# Oryza sativa Os12g0192500 – Probable thiamine biosynthetic bifunctional enzyme, chloroplastic

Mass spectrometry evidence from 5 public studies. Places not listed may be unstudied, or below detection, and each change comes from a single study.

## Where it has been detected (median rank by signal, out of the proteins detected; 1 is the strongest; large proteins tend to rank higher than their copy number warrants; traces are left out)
* leaf (Oryza sativa with Magnaporthe oryzae)  #790 of 2300 (1 study)
* leaf  #2800 of 7500 (5 studies, 140 to 6400)
* seed  #3200 of 6000 (1 study)

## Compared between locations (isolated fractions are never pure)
* Oryza sativa | seed vs leaf | 1.6x higher (n=3)